**Cxadrl1 (Coxsackie virus and adenovirus receptor-like 1), Rattus norvegicus**

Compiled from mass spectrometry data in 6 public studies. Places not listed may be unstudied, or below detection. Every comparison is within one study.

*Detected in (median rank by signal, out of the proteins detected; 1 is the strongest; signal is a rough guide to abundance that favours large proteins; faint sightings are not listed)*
intestinal fluid	rank 300 of 480 (1 study)
neurointermediate lobe of pituitary	rank 1400 of 7800 (1 study)
INS-1E cells	rank 3200 of 10000 (1 study)
submandibular gland	rank 2600 of 4700 (1 study)
INS-1 cells	rank 3400 of 5000 (1 study)

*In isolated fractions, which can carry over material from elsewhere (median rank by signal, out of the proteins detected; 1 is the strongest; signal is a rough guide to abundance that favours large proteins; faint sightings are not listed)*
INS-1E cells, membranes	rank 2200 of 9300 (1 study)

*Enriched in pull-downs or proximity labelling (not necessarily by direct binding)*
UV crosslinking vs no UV, after pacSph labelling [streptavidin pull-downs of pacSph-labelled sphingolipid-protein complexes from Sgpl1-knockout rat Ins1E cells]: 4.1-fold (n=4, technical repeats)

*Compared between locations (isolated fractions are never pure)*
cytoplasm vs total lysate [Rattus norvegicus INS-1E cells]: 3.6-fold lower (n=3)